== PLEOSDRAFT_1087970 (Aldo_ket_red domain-containing protein), Pleurotus ostreatus ==

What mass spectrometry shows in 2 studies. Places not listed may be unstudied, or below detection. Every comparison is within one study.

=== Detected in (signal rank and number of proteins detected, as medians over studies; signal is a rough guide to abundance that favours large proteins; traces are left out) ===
  cultured cells [rank 480 of 3500 (2 studies, 240 to 720)]

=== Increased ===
  xylose only vs glucose only as carbon source [Pleurotus ostreatus mycelium grown in submerged culture]: 7.7× (n=2)
  30% glucose/70% xylose vs glucose only as carbon source [Pleurotus ostreatus mycelium grown in submerged culture]: 2.7× (n=2)